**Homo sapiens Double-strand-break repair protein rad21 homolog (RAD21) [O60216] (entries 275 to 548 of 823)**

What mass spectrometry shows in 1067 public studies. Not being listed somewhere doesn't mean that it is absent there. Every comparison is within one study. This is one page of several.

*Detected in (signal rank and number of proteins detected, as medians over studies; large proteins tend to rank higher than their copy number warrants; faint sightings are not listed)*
THP-1 macrophages (Homo sapiens with Vaccinia virus) | rank 1900 of 7200 (1 study)
BE(2)-C cells | rank 1700 of 5400 (2 studies, 1400 to 2000)
proximal tubular epithelial cells | rank 1800 of 6400 (1 study)
pancreas | rank 1800 of 6200 (3 studies, 1800 to 2900)
Capan-2 cells | rank 1400 of 3700 (2 studies, 1300 to 1500)
activated CD4+ T cells | rank 1400 of 3400 (1 study)
luminal progenitor cells | rank 1800 of 5800 (1 study)
glioblastoma cells | rank 1900 of 6400 (5 studies, 1400 to 4100)
Huh1 cells | rank 1800 of 5900 (2 studies, 1400 to 2100)
OV231 cells | rank 2000 of 7200 (1 study)
SW480 cells | rank 1900 of 6900 (7 studies, 1300 to 3000)
T-REx-293 cells | rank 2000 of 7100 (2 studies, 1800 to 2200)
ovarian clear cell carcinoma cells | rank 1800 of 6100 (1 study)
HUVEC-CS cells | rank 1800 of 5900 (1 study)
A549 cells (Homo sapiens with Human adenovirus C serotype 5) | rank 1700 of 5600 (1 study)
SKM-1 cells | rank 1800 of 6000 (1 study)
A2780 cells | rank 2000 of 7300 (3 studies, 1600 to 2500)
EA.hy926 cells | rank 2100 of 7900 (2 studies, 1700 to 2500)
A431/CCKBR cells | rank 1400 of 3500 (1 study)
Calu-3 cells (Homo sapiens with Severe acute respiratory syndrome coronavirus 2) | rank 2000 of 7400 (4 studies, 1900 to 2100)
A375 cells | rank 1800 of 6000 (12 studies, middle half 1600 to 2000)
bile duct | rank 1600 of 4600 (1 study)
PC-3 cells | rank 1800 of 5800 (10 studies, middle half 1600 to 2500)
LS174T cells | rank 1600 of 4700 (2 studies, 1600 to 1700)
A549 cells (Homo sapiens with Severe acute respiratory syndrome coronavirus 2) | rank 1800 of 6000 (2 studies, 1600 to 2100)
DU145 cells | rank 1900 of 6200 (2 studies, 1300 to 2500)
cerebral organoids | rank 1800 of 5700 (8 studies, middle half 1300 to 2200)
iPSC-derived cardiac cells | rank 2000 of 6800 (1 study)
92-1 cells | rank 1300 of 2900 (1 study)
MIA PaCa-2 cells | rank 1900 of 6100 (9 studies, middle half 1400 to 2300)
BT-474 cells | rank 1800 of 5800 (4 studies, 1500 to 2500)
iPSC-derived cardiomyocytes | rank 1900 of 6100 (6 studies, 950 to 3400)
HCT116 cells | rank 1800 of 5400 (31 studies, middle half 1600 to 2100)
LS1034 cells | rank 2200 of 7900 (1 study)
fibroblasts (Homo sapiens with human cytomegalovirus) | rank 2000 of 6600 (1 study)
ovarian tumor | rank 2100 of 7300 (3 studies, 2100 to 2300)
Flp-In 293 cells | rank 2100 of 7700 (1 study)
NB4 cells | rank 1700 of 4900 (2 studies, 1600 to 1900)
SUIT-2.028 cells | rank 1000 of 1700 (1 study)
HT-1080 cells | rank 1800 of 5000 (5 studies, 990 to 2900)
A431 cells | rank 2000 of 6200 (4 studies, 1200 to 2400)
cartilage chondrocytes | rank 1400 of 3100 (1 study)
MelJuSo cells | rank 1800 of 5000 (2 studies, 1300 to 2300)
NT2-D1 cells | rank 1700 of 4800 (1 study)
adipose tissue mast cells | rank 1400 of 3000 (1 study)
breast tumor | rank 1700 of 4400 (6 studies, 720 to 3300)
C1R cells | rank 1200 of 2200 (1 study)
SK-MEL-2 cells | rank 2000 of 6600 (1 study)
nasal mucosa | rank 1600 of 4000 (1 study)
LGG275 astrocytoma cells | rank 1800 of 5300 (1 study)
BLM cells | rank 2200 of 7700 (1 study)
A549 cells (Homo sapiens with Influenza A virus) | rank 2100 of 7100 (4 studies, 1700 to 2400)
pancreatic neuroendocrine neoplasm | rank 2100 of 7000 (1 study)
pancreatic stroma | rank 1900 of 5300 (1 study)
DAOY cells | rank 2000 of 5900 (2 studies, 1300 to 2600)
BJ-5ta cells | rank 2000 of 6400 (1 study)
adrenal gland | rank 2100 of 6900 (2 studies, 1400 to 2800)
low-grade serous ovarian cancer cells | rank 1500 of 3400 (1 study)
H1688 cells | rank 1200 of 2200 (1 study)
HepG2 cells | rank 2000 of 6000 (20 studies, middle half 1900 to 2400)
BEAS-2B cells | rank 1900 of 5200 (2 studies, 1500 to 2200)
SW48 cells | rank 1500 of 3400 (1 study)
cardiac organoids | rank 1900 of 5200 (2 studies)
lentoid bodies | rank 2400 of 8700 (1 study)
fibroblasts | rank 2000 of 5700 (6 studies, 1500 to 3100)
MCF10A cells | rank 2100 of 6300 (7 studies, 1600 to 3500)
NCI-H23 cells | rank 1900 of 5400 (2 studies, 1600 to 2200)
A549 cells | rank 2100 of 6400 (25 studies, middle half 1800 to 2500)
LX-2 cells | rank 2200 of 7300 (2 studies, 2100 to 2400)
MDA-MB-231 cells | rank 1800 of 4800 (32 studies, middle half 1400 to 2100)
liver sinusoidal endothelial cells | rank 2200 of 6800 (1 study)
breast | rank 2100 of 6600 (2 studies, 1500 to 2800)
U-87 MG cells | rank 2300 of 7900 (2 studies, 2300 to 2400)
RD cells | rank 2300 of 7700 (2 studies, 1900 to 2800)
meninges | rank 1300 of 2400 (1 study)
dermal microvascular endothelial cells | rank 2200 of 6700 (2 studies, 1700 to 2600)
hematopoietic stem cells | rank 1600 of 3500 (1 study)
tumor | rank 2100 of 6200 (1 study)
Caco-2 cells | rank 1900 of 5200 (5 studies, 1300 to 3500)
pelvis bone marrow | rank 2000 of 5500 (1 study)
iPSC-derived cortical neurons | rank 2000 of 5500 (2 studies, 1500 to 2400)
colon goblet cells | rank 2200 of 6800 (1 study)
metastatic pancreatic ductal adenocarcinoma tumor | rank 2200 of 7000 (1 study)
BT-20 cells | rank 2100 of 6000 (2 studies, 1900 to 2200)
OECM-1 cells | rank 2200 of 6700 (1 study)
craniopharyngioma | rank 1600 of 3600 (1 study)
cortical plate | rank 1400 of 2600 (1 study)
HaCaT cells | rank 2300 of 7100 (4 studies, 1700 to 3000)
SK-MEL-147 cells | rank 2400 of 8000 (1 study)
placenta barrier model | rank 2300 of 7000 (1 study)
liver metastasis | rank 2300 of 7000 (1 study)
Huh7 cells (Homo sapiens with Severe acute respiratory syndrome coronavirus 2) | rank 2100 of 5900 (2 studies, 1700 to 2500)
endothelial colony forming cells | rank 2500 of 8300 (1 study)
neutrophils | rank 1500 of 3100 (4 studies, 1300 to 1700)
bone marrow leukemic blasts | rank 1300 of 2200 (1 study)
intestinal organoid monolayers (Homo sapiens with microbial community) | rank 2200 of 6300 (1 study)
colorectal tumor | rank 2100 of 6100 (3 studies)
SNU-387 cells | rank 2200 of 6300 (2 studies, 2000 to 2300)
iPSC-derived microglia | rank 2200 of 6700 (2 studies, 1900 to 2600)
SeAx cells | rank 1600 of 3500 (1 study)
enteroids | rank 2200 of 6300 (1 study)
hESC-derived organoids | rank 2300 of 7200 (1 study)
LNCaP AI cells | rank 2300 of 6700 (1 study)
Ishikawa cells | rank 2000 of 5400 (2 studies, 1500 to 2500)
HLE-B3 cells | rank 1900 of 4600 (1 study)
MKN cells | rank 1300 of 2200 (1 study)
hTERT RPE-1 cells | rank 2400 of 7100 (3 studies, 1700 to 2500)
MCF7-TR cells | rank 1600 of 3100 (1 study)
143B cells | rank 1900 of 4500 (1 study)
T47D cells | rank 1800 of 4300 (8 studies, middle half 1700 to 1900)
skin mast cells | rank 1500 of 2900 (1 study)
HEL cells | rank 2100 of 5500 (1 study)
HepAD38 cells | rank 1900 of 4400 (1 study)
pancreatic duct-like organoids | rank 2000 of 5200 (2 studies, 2000 to 2100)
BxPC-3 cells | rank 1600 of 3400 (2 studies, 1600 to 1700)
frontal lobe | rank 1500 of 3000 (1 study)
iPSC-derived midbrain progenitor cells | rank 2300 of 6700 (1 study)
THP-1 macrophages | rank 2100 of 5500 (6 studies, 1300 to 2900)
AC16 cells | rank 2300 of 6500 (2 studies, 1800 to 2800)
placental villi | rank 1600 of 3200 (1 study)
A375R cells | rank 2200 of 5600 (1 study)
HFFF-TERT fibroblasts (Homo sapiens with Human betaherpesvirus 5) | rank 2400 of 7000 (2 studies, 1900 to 2900)
brain organoids (Homo sapiens with Oropouche virus) | rank 2100 of 5200 (1 study)
iPSC-derived endothelial cells | rank 2400 of 6700 (1 study)
UPMM3 cells | rank 1600 of 3200 (1 study)
patient-derived tumoroids | rank 2300 of 6600 (1 study)
NIH:OVCAR-3 cells | rank 2000 of 4900 (1 study)
PL45 cells | rank 1400 of 2500 (1 study)
SK-N-SH cells | rank 1700 of 3300 (1 study)
GP2d cells | rank 2300 of 6200 (1 study)
NCI-H1975 cells | rank 2200 of 5500 (2 studies, 2000 to 2300)
induced neurons | rank 2400 of 6700 (4 studies, 1600 to 3300)
SIG-M5 cells | rank 2200 of 5800 (1 study)
MO3.13 cells | rank 1300 of 2000 (3 studies, 900 to 1300)
hCMEC/D3 cells | rank 2200 of 5500 (2 studies, 1800 to 2600)
epithelial cells | rank 1600 of 2900 (1 study)
MRC-5 cells (Homo sapiens with Simian adenovirus Y25 with Severe acute respiratory syndrome coronavirus 2) | rank 2300 of 5900 (1 study)
OVCAR-8 cells | rank 1900 of 4100 (2 studies, 1400 to 2400)
endometrium | rank 1900 of 4000 (1 study)
CuFi-5 cells | rank 1800 of 3700 (1 study)
MUTZ-3 cells | rank 1900 of 4200 (1 study)
lung | rank 2500 of 7300 (4 studies, 1500 to 2900)
bone marrow plasma cells | rank 2100 of 4900 (2 studies, 1800 to 2400)
renal proximal tubular epithelial cells (Homo sapiens with BK polyomavirus) | rank 2600 of 7500 (1 study)
kidney tubular epithelial cells | rank 2900 of 9200 (1 study)
cancer-associated fibroblasts | rank 2500 of 6700 (2 studies, 2300 to 2600)
aortic smooth muscle cells | rank 2200 of 5300 (1 study)
retinal pigment epithelium | rank 2500 of 7100 (1 study)
NUGC cells | rank 1400 of 2200 (1 study)
choroid plexus organoids | rank 2400 of 6300 (1 study)
H460 cells | rank 2100 of 4800 (2 studies, 1700 to 2400)
EBC-1 cells | rank 2500 of 7100 (1 study)
Panc-1 cells | rank 2500 of 6600 (5 studies, 2000 to 2900)
UM-UC-3 cells | rank 2000 of 4100 (2 studies, 1800 to 2100)
umbilical cord blood | rank 1400 of 2200 (1 study)
circulating osteoprogenitor cells | rank 1600 of 2900 (1 study)
iPSC-derived neurons | rank 2500 of 6800 (6 studies, 940 to 4000)
KM12L4a cells | rank 2300 of 5600 (1 study)
DLD-1 cells | rank 2000 of 4200 (8 studies, middle half 1700 to 2400)
renal proximal tubular epithelial cells | rank 2700 of 7500 (1 study)
SK-N-BE(2) cells | rank 2500 of 6600 (2 studies, 1000 to 4000)
ovarian carcinoma | rank 2000 of 4400 (1 study)
placental villi (Homo sapiens with Zika virus) | rank 1700 of 3200 (1 study)
WM239A cells | rank 2600 of 7200 (1 study)
A549 cells (Homo sapiens with Influenza B virus) | rank 2300 of 5300 (1 study)
trophoblast stem cells | rank 2200 of 5200 (2 studies, 1400 to 3100)
SK-OV-3 cells | rank 2100 of 4400 (4 studies, 1800 to 2300)
NCI-H1650 cells | rank 1800 of 3300 (1 study)
skin | rank 2100 of 4700 (5 studies, 1300 to 2400)
HUVEC | rank 2500 of 6500 (5 studies, 950 to 3800)
MRC-5 cells | rank 2100 of 4700 (2 studies, 1800 to 2500)
OV81.2 cells | rank 2600 of 7200 (1 study)
colorectal adenoma | rank 2300 of 5200 (2 studies, 2100 to 2400)
SK-N-SH cells (Homo sapiens with Severe acute respiratory syndrome coronavirus 2) | rank 2100 of 4600 (1 study)
PC-3 and PC-3M cells | rank 1600 of 2600 (1 study)
SK-N-SH cells (Homo sapiens with West Nile virus) | rank 1800 of 3200 (1 study)
breast cell lines | rank 1500 of 2300 (1 study)
urothelial cells (Homo sapiens with BK polyomavirus) | rank 2700 of 7500 (1 study)
ileum | rank 1900 of 3500 (1 study)
SK-N-SH cells (Homo sapiens with Japanese encephalitis virus) | rank 1800 of 3200 (1 study)
MFM223 and MDA-MB-231 cells | rank 2600 of 6900 (1 study)
RPE1 cells | rank 2000 of 3800 (4 studies, 1700 to 3400)
jejunal enteroids | rank 2600 of 6700 (1 study)
pericytes (Homo sapiens with Severe acute respiratory syndrome coronavirus 2) | rank 2600 of 6500 (1 study)
urothelial cells | rank 2800 of 7500 (1 study)
CaOV3 cells | rank 2300 of 5000 (1 study)
epidermis | rank 1700 of 2600 (1 study)
AGS cells | rank 2300 of 5300 (3 studies, 2200 to 2800)
cortical organoids | rank 2300 of 4900 (3 studies, 1200 to 2400)
pancreatic tumor | rank 2900 of 8200 (2 studies, 2800 to 3100)
left ventricle | rank 2700 of 6700 (2 studies, 2500 to 2900)
synovial membrane | rank 2700 of 7000 (1 study)
A549-ACE2 cells | rank 2400 of 5700 (3 studies, 1700 to 2900)
pericytes | rank 2600 of 6500 (1 study)
MEG-01 cells | rank 2800 of 7300 (2 studies, 1600 to 4000)
exocrine pancreas | rank 2500 of 5800 (2 studies, 2200 to 2700)
CD8+ T cell clones | rank 1700 of 2800 (1 study)
head and neck squamous cell carcinoma tumor | rank 3100 of 9200 (1 study)
iPSC-derived astrocytes | rank 2700 of 6800 (4 studies, 1800 to 3200)
SKOV3-IP1 cells | rank 2600 of 6300 (1 study)
kidney tubulointerstitium | rank 2700 of 6800 (1 study)
SK-HEP-1 cells | rank 2000 of 3600 (1 study)
kidney | rank 2100 of 4200 (4 studies, 1900 to 3200)
melanoma | rank 2800 of 7300 (3 studies, 2200 to 2900)
H1792 cells | rank 1800 of 2900 (1 study)
lung microvascular endothelial cells | rank 2200 of 4600 (1 study)
podocytes | rank 1800 of 2900 (1 study)
pancreatic islets | rank 2300 of 4700 (3 studies, 2200 to 2800)
astrocytes | rank 2100 of 4000 (2 studies, 1400 to 2800)
pericytes (Homo sapiens with Human immunodeficiency virus 1 with Severe acute respiratory syndrome coronavirus 2) | rank 2700 of 6500 (1 study)
glioblastoma primary cells | rank 1900 of 3200 (1 study)
2102Ep cells | rank 1900 of 3200 (1 study)
vertebra | rank 2500 of 5700 (1 study)
skull bone marrow | rank 2200 of 4300 (1 study)
teratoma | rank 2000 of 3400 (1 study)
osteosarcoma cells | rank 2800 of 7100 (1 study)
pluripotent stem cell-derived neurons | rank 2200 of 4100 (1 study)
keratinocytes | rank 2200 of 4200 (1 study)
ES-2 cells | rank 2400 of 4800 (1 study)
CHME3 cells | rank 2100 of 3800 (1 study)
intrahepatic cholangiocarcinoma cell lines | rank 1800 of 2700 (1 study)
intestine | rank 1700 of 2600 (1 study)
cerebellum | rank 2100 of 3900 (1 study)
HFFF2 cells (Homo sapiens with Human betaherpesvirus 5) | rank 2800 of 6800 (1 study)
lung tumor | rank 2400 of 4700 (5 studies, 2000 to 4000)
stem cell-derived cardiomyocyte aggregates | rank 2200 of 4000 (1 study)
ChiPS4 cells | rank 2100 of 3900 (1 study)
exocrine pancreas parenchyma | rank 2700 of 5900 (1 study)
astrocytes (Homo sapiens with Human immunodeficiency virus 1 with Severe acute respiratory syndrome coronavirus 2) | rank 2600 of 5600 (1 study)
AML blasts | rank 2600 of 5800 (2 studies, 980 to 4300)
WPMY-1 cells | rank 1900 of 3100 (1 study)
femoral artery | rank 2100 of 3600 (1 study)
MNT-1 cells | rank 2700 of 5800 (2 studies, 2200 to 3200)
NCI-H2030 cells | rank 2600 of 5600 (2 studies, 2300 to 3000)
JHOC-5 cells | rank 2900 of 6900 (2 studies, 2700 to 3100)
thyroid gland | rank 2300 of 4100 (2 studies, 2000 to 2500)
H4 cells | rank 2500 of 5100 (1 study)
colon mucosa | rank 2400 of 4600 (2 studies, 2300 to 2500)
KM12SM cells | rank 2900 of 6700 (1 study)
HBEC3-KT cells | rank 2400 of 4600 (1 study)
iPSC-derived midbrain dopaminergic neurons | rank 2900 of 6800 (2 studies, 1600 to 4300)
HPNE cells | rank 2500 of 4900 (1 study)
oral squamous cell carcinoma | rank 2400 of 4600 (1 study)
IMR-32 cells | rank 2000 of 3200 (1 study)
OKF6/TERT1 cells | rank 2300 of 4100 (1 study)
mesenchymal stem cells | rank 3000 of 6900 (2 studies, 2800 to 3100)
A549-ACE2 cells (Homo sapiens with Severe acute respiratory syndrome coronavirus 2) | rank 2700 of 5700 (3 studies, 1800 to 2800)
monocyte-derived macrophages | rank 2700 of 5700 (4 studies, 2400 to 2800)
THP-1 cells (Homo sapiens with Mycobacterium marinum) | rank 2000 of 3100 (1 study)
stratum corneum | rank 2100 of 3500 (1 study)
HCC1937 cells | rank 2300 of 4100 (1 study)
CHLA-266 cells | rank 1900 of 2700 (1 study)
macrophages | rank 2200 of 3600 (2 studies, 1800 to 2600)
SCaBER cells | rank 2700 of 5400 (1 study)
bronchial epithelial cells | rank 2700 of 5500 (1 study)
iPSC-derived astrocytes (Homo sapiens with JC polyomavirus) | rank 3200 of 7600 (1 study)
H1975 cells | rank 2000 of 3000 (1 study)
giant cell tumor of bone cells | rank 3100 of 7000 (1 study)
IGROV1 cells | rank 2600 of 5200 (1 study)
pheochromocytoma cells | rank 2200 of 3600 (1 study)
hepatic stellate cells | rank 2900 of 6400 (1 study)
intestinal epithelial cell monolayers | rank 2700 of 5500 (1 study)
pancreatic stellate cells | rank 2400 of 4200 (1 study)
colon cancer cells | rank 2900 of 6100 (1 study)
olfactory mucosa | rank 2100 of 3300 (1 study)
mammary xenograft tumor (Homo sapiens with Mus musculus) | rank 3400 of 8100 (1 study)
N/TERT keratinocytes | rank 2600 of 4700 (1 study)
induced hepatocytes | rank 2900 of 5900 (1 study)
UPMD2 cells | rank 2100 of 3200 (1 study)
brain microvascular endothelial cells | rank 2700 of 5100 (4 studies, 1900 to 3400)
myotubes | rank 2600 of 4800 (1 study)
astrocytes (Homo sapiens with Severe acute respiratory syndrome coronavirus 2) | rank 2800 of 5600 (1 study)
valve interstitial cells | rank 3300 of 7600 (1 study)
KURAMOCHI cells | rank 2700 of 5100 (1 study)